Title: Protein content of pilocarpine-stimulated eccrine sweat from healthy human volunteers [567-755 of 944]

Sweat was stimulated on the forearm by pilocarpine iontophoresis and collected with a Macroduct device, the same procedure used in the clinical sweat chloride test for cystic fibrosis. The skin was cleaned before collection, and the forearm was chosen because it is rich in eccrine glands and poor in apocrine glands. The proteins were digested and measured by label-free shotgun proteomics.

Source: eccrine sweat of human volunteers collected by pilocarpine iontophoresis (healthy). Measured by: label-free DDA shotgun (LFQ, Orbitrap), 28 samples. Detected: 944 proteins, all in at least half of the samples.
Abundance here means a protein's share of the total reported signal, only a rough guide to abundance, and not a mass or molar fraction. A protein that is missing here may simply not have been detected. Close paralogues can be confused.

DHRS11, Dehydrogenase/reductase SDR family member 11: 19 ppm, found in 23 of 28
GASK1B, Golgi-associated kinase 1B: 19 ppm, found in 27 of 28
GMDS, GDP-mannose 4,6 dehydratase: 19 ppm, found in 24 of 28
GAS6, Growth arrest-specific protein 6: 19 ppm, found in 26 of 28
NAGLU, Alpha-N-acetylglucosaminidase: 19 ppm, found in 27 of 28
RAC1, Ras-related C3 botulinum toxin substrate 1: 19 ppm, found in 27 of 28
KLK14, Kallikrein-14: 19 ppm, found in 26 of 28
APEH, Acylamino-acid-releasing enzyme: 18 ppm
GGT3P/GGT1/GGT2P, Putative glutathione hydrolase 3 proenzyme: 18 ppm, found in 27 of 28
PEF1, Peflin: 18 ppm, found in 24 of 28
CCN2, CCN family member 2: 18 ppm, found in 24 of 28
PGM2, Phosphopentomutase: 18 ppm, found in 23 of 28
TTN, Titin: 18 ppm
SCARB2, Lysosome membrane protein 2: 17 ppm
LYPD5, Ly6/PLAUR domain-containing protein 5: 17 ppm, found in 22 of 28
SET/SETSIP, Protein SET: 17 ppm, found in 26 of 28
ATP2A2/ATP2A1, Sarcoplasmic/endoplasmic reticulum calcium ATPase 2: 17 ppm, found in 15 of 28
VWA5A, von Willebrand factor A domain-containing protein 5A: 17 ppm
HTRA1, Serine protease HTRA1: 17 ppm, found in 27 of 28
ARPC2, Actin-related protein 2/3 complex subunit 2: 17 ppm, found in 16 of 28
PCMT1, Protein-L-isoaspartate(D-aspartate) O-methyltransferase: 16 ppm, found in 24 of 28
PTPRJ, Receptor-type tyrosine-protein phosphatase eta: 16 ppm
ALOX12B, Arachidonate 12-lipoxygenase, 12R-type: 16 ppm, found in 25 of 28
GPC1, Glypican-1: 16 ppm, found in 23 of 28
RPS19, Small ribosomal subunit protein eS19: 16 ppm, found in 22 of 28
GNAI1/GNAI3/GNAI2, Guanine nucleotide-binding protein G(i) subunit alpha-1: 16 ppm, found in 20 of 28
NSFL1C, NSFL1 cofactor p47: 16 ppm, found in 26 of 28
SPPL2A, Signal peptide peptidase-like 2A: 16 ppm, found in 26 of 28
BDH2, Dehydrogenase/reductase SDR family member 6: 16 ppm, found in 24 of 28
LIPH, Lipase member H: 16 ppm, found in 27 of 28
TPT1, Translationally-controlled tumor protein: 16 ppm, found in 22 of 28
WTAP, Pre-mRNA-splicing regulator WTAP: 16 ppm, found in 26 of 28
MYL12A/MYL12B/MYL9, Myosin regulatory light chain 12A: 16 ppm, found in 26 of 28
NSF, Vesicle-fusing ATPase: 16 ppm, found in 21 of 28
DSG3, Desmoglein-3: 15 ppm, found in 25 of 28
GPRC5A, Retinoic acid-induced protein 3: 15 ppm, found in 24 of 28
HYI, Putative hydroxypyruvate isomerase: 15 ppm
APRT, Adenine phosphoribosyltransferase: 15 ppm, found in 27 of 28
KATNA1/KATNAL1, Katanin p60 ATPase-containing subunit A1: 15 ppm, found in 14 of 28
RPS6, Small ribosomal subunit protein eS6: 15 ppm, found in 24 of 28
CADM4, Cell adhesion molecule 4: 15 ppm, found in 26 of 28
GDPD3, Lysophospholipase D GDPD3: 15 ppm
CCT4, T-complex protein 1 subunit delta: 15 ppm, found in 24 of 28
PCYOX1, Prenylcysteine oxidase 1: 15 ppm, found in 23 of 28
TXNL1, Thioredoxin-like protein 1: 15 ppm, found in 22 of 28
NDRG2, Protein NDRG2: 15 ppm, found in 23 of 28
PI3, Elafin: 15 ppm, found in 24 of 28
DPYSL2, Dihydropyrimidinase-related protein 2: 15 ppm, found in 25 of 28
WFDC2, WAP four-disulfide core domain protein 2: 15 ppm, found in 23 of 28
ACO1, Cytoplasmic aconitate hydratase: 15 ppm, found in 24 of 28
RASAL1, RasGAP-activating-like protein 1: 15 ppm, found in 25 of 28
AK1, Adenylate kinase isoenzyme 1: 15 ppm, found in 26 of 28
CKMT1A, Creatine kinase U-type, mitochondrial: 14 ppm, found in 23 of 28
PFKL, ATP-dependent 6-phosphofructokinase, liver type: 14 ppm, found in 20 of 28
IL37, Interleukin-37: 14 ppm, found in 24 of 28
DEFA3/DEFA1, Neutrophil defensin 3: 14 ppm, found in 16 of 28
UCHL3, Ubiquitin carboxyl-terminal hydrolase isozyme L3: 14 ppm, found in 24 of 28
TIMP2, Metalloproteinase inhibitor 2: 14 ppm, found in 24 of 28
CALU, Calumenin: 14 ppm, found in 23 of 28
CD44, CD44 antigen: 14 ppm, found in 25 of 28
SORD, Sorbitol dehydrogenase: 14 ppm, found in 23 of 28
GFPT1, Glutamine--fructose-6-phosphate aminotransferase [isomerizing] 1: 13 ppm, found in 20 of 28
CAPZA2, F-actin-capping protein subunit alpha-2: 13 ppm, found in 22 of 28
GBA1, Lysosomal acid glucosylceramidase: 13 ppm, found in 26 of 28
PEPD, Xaa-Pro dipeptidase: 13 ppm, found in 24 of 28
SERPINA1, Alpha-1-antitrypsin: 13 ppm, found in 23 of 28
RPLP0/RPLP0P6, Large ribosomal subunit protein uL10: 13 ppm, found in 26 of 28
DPP3, Dipeptidyl peptidase 3: 13 ppm, found in 26 of 28
H2BC13/H2BC14/H2BC15/…, Histone H2B type 1-L: 13 ppm, found in 20 of 28
CCT3, T-complex protein 1 subunit gamma: 13 ppm, found in 23 of 28
B3GNT2, N-acetyllactosaminide beta-1,3-N-acetylglucosaminyltransferase 2: 13 ppm
STIP1, Stress-induced-phosphoprotein 1: 13 ppm, found in 23 of 28
AP2B1, AP-2 complex subunit beta: 13 ppm, found in 26 of 28
CTSZ, Cathepsin Z: 13 ppm, found in 22 of 28
PPP1R1B, Protein phosphatase 1 regulatory subunit 1B: 13 ppm, found in 21 of 28
AKR7A2, Aflatoxin B1 aldehyde reductase member 2: 13 ppm, found in 25 of 28
EFCAB14, EF-hand calcium-binding domain-containing protein 14: 13 ppm, found in 26 of 28
CORO1B, Coronin-1B: 13 ppm, found in 22 of 28
PADI2, Protein-arginine deiminase type-2: 13 ppm, found in 25 of 28
UBE2N/UBE2NL, Ubiquitin-conjugating enzyme E2 N: 13 ppm, found in 24 of 28
RACK1, Small ribosomal subunit protein RACK1: 12 ppm, found in 22 of 28
GPX3, Glutathione peroxidase 3: 12 ppm, found in 24 of 28
LGALSL, Galectin-related protein: 12 ppm, found in 22 of 28
NHLRC3, NHL repeat-containing protein 3: 12 ppm, found in 23 of 28
ERLIN2, Erlin-2: 12 ppm, found in 27 of 28
CANX, Calnexin: 12 ppm, found in 24 of 28
TSN, Translin: 12 ppm, found in 25 of 28
PKP1, Plakophilin-1: 12 ppm, found in 26 of 28
DENND4C, DENN domain-containing protein 4C: 12 ppm, found in 24 of 28
LORICRIN, Loricrin: 12 ppm, found in 16 of 28
UROD, Uroporphyrinogen decarboxylase: 12 ppm
GUSB, Beta-glucuronidase: 12 ppm, found in 25 of 28
MAT2A, S-adenosylmethionine synthase isoform type-2: 12 ppm, found in 22 of 28
SCRN2, Secernin-2: 12 ppm, found in 24 of 28
CLEC2A, C-type lectin domain family 2 member A: 12 ppm, found in 23 of 28
RPL12, Large ribosomal subunit protein uL11: 12 ppm, found in 22 of 28
ARF3/ARF1/ARF5, ADP-ribosylation factor 3: 12 ppm, found in 21 of 28
RPS3, Small ribosomal subunit protein uS3: 11 ppm, found in 24 of 28
PLD3, 5'-3' exonuclease PLD3: 11 ppm, found in 25 of 28
CPPED1, Serine/threonine-protein phosphatase CPPED1: 11 ppm, found in 23 of 28
RPL7, Large ribosomal subunit protein uL30: 11 ppm, found in 23 of 28
RPS20, Small ribosomal subunit protein uS10: 11 ppm, found in 22 of 28
DNPH1, 5-hydroxymethyl-dUMP N-hydrolase: 11 ppm, found in 18 of 28
FGD6, FYVE, RhoGEF and PH domain-containing protein 6: 11 ppm, found in 20 of 28
EFNA1, Ephrin-A1: 11 ppm, found in 26 of 28
RPL18, Large ribosomal subunit protein eL18: 11 ppm, found in 25 of 28
PEBP4, Phosphatidylethanolamine-binding protein 4: 11 ppm, found in 25 of 28
LYZ, Lysozyme C: 11 ppm, found in 20 of 28
TBCA, Tubulin-specific chaperone A: 11 ppm, found in 23 of 28
PSCA, Prostate stem cell antigen: 11 ppm, found in 18 of 28
ADCY10, Adenylate cyclase type 10: 11 ppm, found in 20 of 28
RPS2, Small ribosomal subunit protein uS5: 11 ppm, found in 24 of 28
RPN1, Dolichyl-diphosphooligosaccharide--protein glycosyltransferase subunit 1: 10 ppm
PGM3, Phosphoacetylglucosamine mutase: 10 ppm, found in 20 of 28
ARPC4, Actin-related protein 2/3 complex subunit 4: 10 ppm, found in 24 of 28
MUC1, Mucin-1: 10 ppm, found in 20 of 28
NGFR, Tumor necrosis factor receptor superfamily member 16: 10 ppm, found in 20 of 28
TCN1, Transcobalamin-1: 10 ppm, found in 18 of 28
PSMB3, Proteasome subunit beta type-3: 10 ppm, found in 25 of 28
BPNT1, 3'(2'),5'-bisphosphate nucleotidase 1: 10 ppm, found in 24 of 28
GALNS, N-acetylgalactosamine-6-sulfatase: 9.9 ppm, found in 26 of 28
LMAN2, Vesicular integral-membrane protein VIP36: 9.9 ppm, found in 23 of 28
RPS18, Small ribosomal subunit protein uS13: 9.8 ppm, found in 21 of 28
GNPDA2, Glucosamine-6-phosphate deaminase 2: 9.8 ppm, found in 25 of 28
ISOC1, Isochorismatase domain-containing protein 1: 9.8 ppm, found in 23 of 28
RPL6, Large ribosomal subunit protein eL6: 9.7 ppm, found in 17 of 28
STK39, STE20/SPS1-related proline-alanine-rich protein kinase: 9.7 ppm, found in 18 of 28
TMED7, Transmembrane emp24 domain-containing protein 7: 9.6 ppm, found in 24 of 28
RAB5B/RAB5A, Ras-related protein Rab-5B: 9.5 ppm, found in 21 of 28
ISLR, Immunoglobulin superfamily containing leucine-rich repeat protein: 9.5 ppm, found in 18 of 28
PPP2CB, Serine/threonine-protein phosphatase 2A catalytic subunit beta isoform: 9.4 ppm, found in 26 of 28
SKP1, S-phase kinase-associated protein 1: 9.3 ppm, found in 23 of 28
PRDX3, Thioredoxin-dependent peroxide reductase, mitochondrial: 9.2 ppm
SLC13A2, Solute carrier family 13 member 2: 9.2 ppm, found in 24 of 28
CCT7, T-complex protein 1 subunit eta: 9.1 ppm, found in 19 of 28
GMPPB, Mannose-1-phosphate guanylyltransferase catalytic subunit beta: 9 ppm, found in 21 of 28
ARPC3, Actin-related protein 2/3 complex subunit 3: 8.9 ppm, found in 25 of 28
NAP1L4, Nucleosome assembly protein 1-like 4: 8.9 ppm, found in 19 of 28
MAN2B1, Lysosomal alpha-mannosidase: 8.8 ppm, found in 25 of 28
PTGR2, Prostaglandin reductase 2: 8.8 ppm, found in 21 of 28
RPS9, Small ribosomal subunit protein uS4: 8.8 ppm, found in 21 of 28
CCT5, T-complex protein 1 subunit epsilon: 8.7 ppm, found in 22 of 28
IMPDH2, Inosine-5'-monophosphate dehydrogenase 2: 8.7 ppm
EEF1G, Elongation factor 1-gamma: 8.6 ppm, found in 23 of 28
H2AC14/H2AC12/H2AJ/…, Histone H2A type 1-J: 8.5 ppm, found in 24 of 28
TPD52, Tumor protein D52: 8.5 ppm, found in 24 of 28
PGRMC1, Membrane-associated progesterone receptor component 1: 8.5 ppm, found in 24 of 28
PTPA, Serine/threonine-protein phosphatase 2A activator: 8.4 ppm, found in 24 of 28
VWA1, von Willebrand factor A domain-containing protein 1: 8.3 ppm, found in 25 of 28
ALOX15B, Polyunsaturated fatty acid lipoxygenase ALOX15B: 8.1 ppm, found in 17 of 28
GYG1, Glycogenin-1: 8 ppm, found in 21 of 28
TCP1, T-complex protein 1 subunit alpha: 8 ppm, found in 20 of 28
PNPO, Pyridoxine-5'-phosphate oxidase: 7.9 ppm, found in 22 of 28
CCT2, T-complex protein 1 subunit beta: 7.9 ppm, found in 18 of 28
GPRC5B, G-protein coupled receptor family C group 5 member B: 7.9 ppm, found in 20 of 28
MTHFD1, C-1-tetrahydrofolate synthase, cytoplasmic: 7.8 ppm, found in 22 of 28
PCBP1, Poly(rC)-binding protein 1: 7.8 ppm, found in 23 of 28
IST1, IST1 homolog: 7.8 ppm, found in 23 of 28
SH3BGRL3, SH3 domain-binding glutamic acid-rich-like protein 3: 7.7 ppm, found in 23 of 28
SDCBP2, Syntenin-2: 7.6 ppm, found in 24 of 28
TGM5, Protein-glutamine gamma-glutamyltransferase 5: 7.6 ppm, found in 24 of 28
EIF4B, Eukaryotic translation initiation factor 4B: 7.6 ppm, found in 17 of 28
SSR4, Translocon-associated protein subunit delta: 7.6 ppm, found in 17 of 28
DECR1, 2,4-dienoyl-CoA reductase [(3E)-enoyl-CoA-producing], mitochondrial: 7.6 ppm, found in 18 of 28
SPR, Sepiapterin reductase: 7.6 ppm, found in 26 of 28
HBB, Hemoglobin subunit beta: 7.5 ppm, found in 21 of 28
VPS18, Vacuolar protein sorting-associated protein 18 homolog: 7.5 ppm, found in 18 of 28
RAB11A/RAB11B, Ras-related protein Rab-11A: 7.5 ppm, found in 24 of 28
MINPP1, Multiple inositol polyphosphate phosphatase 1: 7.4 ppm
MPO, Myeloperoxidase: 7.4 ppm, found in 17 of 28
UFD1, Ubiquitin recognition factor in ER-associated degradation protein 1: 7.3 ppm, found in 21 of 28
RPS8, Small ribosomal subunit protein eS8: 7.3 ppm, found in 21 of 28
ASL, Argininosuccinate lyase: 7.3 ppm, found in 19 of 28
RALB/RALA, Ras-related protein Ral-B: 7.1 ppm, found in 23 of 28
CRYZ, Quinone oxidoreductase: 7.1 ppm, found in 23 of 28
PSMD2, 26S proteasome non-ATPase regulatory subunit 2: 7 ppm, found in 22 of 28
ACTR3, Actin-related protein 3: 7 ppm, found in 20 of 28
ACY1, Aminoacylase-1: 7 ppm, found in 25 of 28
IDE, Insulin-degrading enzyme: 6.9 ppm, found in 20 of 28
DIPK2A, Divergent protein kinase domain 2A: 6.9 ppm, found in 25 of 28
HPX, Hemopexin: 6.9 ppm, found in 26 of 28
ATP1B1, Sodium/potassium-transporting ATPase subunit beta-1: 6.9 ppm, found in 25 of 28
MCFD2, Multiple coagulation factor deficiency protein 2: 6.9 ppm, found in 24 of 28
SELENOF, Selenoprotein F: 6.8 ppm, found in 23 of 28
ATOX1, Copper transport protein ATOX1: 6.8 ppm, found in 22 of 28
CMBL, Carboxymethylenebutenolidase homolog: 6.7 ppm, found in 20 of 28
PSMD5, 26S proteasome non-ATPase regulatory subunit 5: 6.7 ppm, found in 23 of 28
TYMP, Thymidine phosphorylase: 6.6 ppm, found in 18 of 28
ARPC1A, Actin-related protein 2/3 complex subunit 1A: 6.5 ppm, found in 16 of 28